Title: ERGIC2, Uncharacterized protein in Gallus gallus

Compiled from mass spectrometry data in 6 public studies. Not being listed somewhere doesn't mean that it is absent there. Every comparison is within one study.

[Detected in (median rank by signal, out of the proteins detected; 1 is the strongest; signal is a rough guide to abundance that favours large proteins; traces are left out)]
- DT40 cells: #3100 of 6100 (1 study)
- chondrogenic micromass culture: #3500 of 5900 (1 study)
- liver: #3400 of 5300 (1 study)
- bursa of Fabricius (Gallus gallus with Reticuloendotheliosis virus): #3800 of 5600 (1 study)
- brain: #4300 of 6300 (1 study)

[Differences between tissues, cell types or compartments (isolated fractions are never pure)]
- Gallus gallus embryo cells | migrasomes (collagen) vs cell body | 3.2-fold higher (n=3)